Small molecules identified in ground dark turkey meat by LC-MS/MS

Ground dark meat from turkey (Meleagris gallopavo) was analysed by reversed-phase liquid chromatography with tandem mass spectrometry in positive ion mode. Compounds were named by matching fragment spectra to spectral libraries.

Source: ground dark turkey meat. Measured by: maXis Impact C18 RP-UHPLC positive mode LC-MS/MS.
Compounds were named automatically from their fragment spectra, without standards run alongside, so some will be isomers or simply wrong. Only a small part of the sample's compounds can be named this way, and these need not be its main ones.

Anserine; Phenylalanine; Tryptophan; Tyrosine.

Anserine, a methylated histidine dipeptide that is especially abundant in bird muscle, was identified together with the free aromatic amino acids.